# At3g59040 – Pentatricopeptide repeat-containing protein At3g59040 in Arabidopsis thaliana

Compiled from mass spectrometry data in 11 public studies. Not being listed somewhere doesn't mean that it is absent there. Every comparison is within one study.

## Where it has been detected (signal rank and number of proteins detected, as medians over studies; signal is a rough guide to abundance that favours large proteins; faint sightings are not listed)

seedling [no. 2400 of 4900 (7 studies, 2100 to 4000)]

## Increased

seeds of Arabidopsis thaliana accession Col-0 | imbibed (48 h) vs after-ripened seeds, monosomal fraction | quantified only in Col IM mono (n=3)
seedlings of Arabidopsis thaliana Col-0 | clpc1 mutant vs wild type | 10x (n=3)
seedlings of Arabidopsis thaliana Col-0 | gun1-101 clpc1 double mutant (20 days) vs wild type (11 days) | 10x (n=3)
whole seedlings of Arabidopsis thaliana Col-0 grown 3 days in the dark | 24 h white light vs 0 h (etiolated) | 14x (n=3)
whole seedlings of Arabidopsis thaliana Col-0 grown 3 days in the dark | 48 h white light vs 0 h (etiolated) | 20x (n=3)
whole seedlings of Arabidopsis thaliana Col-0 grown 3 days in the dark | 72 h white light vs 0 h (etiolated) | 11x (n=3)
whole seedlings of Arabidopsis thaliana Col-0 grown 3 days in the dark | 96 h white light vs 0 h (etiolated) | 8.2x (n=3)
Arabidopsis thaliana plants | carbon starvation vs control with carbon, in atg5 knockout | 1.6x (n=4)
Arabidopsis thaliana plants | carbon starvation vs control with carbon, in atg7 knockout | 1.9x (n=4)

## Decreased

seedlings of Arabidopsis thaliana Col-0 | 150 mM NaCl for 2 days vs untreated, in Col-0 | 2.3x (n=3)
Arabidopsis thaliana Col-0 plants | nitrogen starvation vs control with nitrogen | 17x (n=4)
Arabidopsis thaliana plants | nitrogen starvation vs control with nitrogen, in atg5 knockout | 4.8x (n=4)
Arabidopsis thaliana plants | nitrogen starvation vs control with nitrogen, in atg7 knockout | 6.2x (n=4)
Arabidopsis thaliana plants | nitrogen starvation vs control with nitrogen, in atg8 nine-gene mutant | 5.1x (n=4)